## MRPS5 (Small ribosomal subunit protein uS5m) in Bos taurus [Q2KID9]

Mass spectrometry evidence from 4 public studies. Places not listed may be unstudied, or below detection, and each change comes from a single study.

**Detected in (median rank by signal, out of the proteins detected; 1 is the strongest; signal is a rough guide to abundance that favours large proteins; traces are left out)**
MDBK cells; no. 1100 of 3100 (1 study)
MDBK cells (Bos taurus with Caprine alphaherpesvirus 1); no. 1100 of 3100 (1 study)
granulosa cells; no. 1400 of 4100 (1 study)
kidney; no. 2300 of 5200 (1 study)

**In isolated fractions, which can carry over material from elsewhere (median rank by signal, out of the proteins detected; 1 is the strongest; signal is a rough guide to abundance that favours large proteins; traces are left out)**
heart, mitochondria; no. 780 of 3500 (1 study)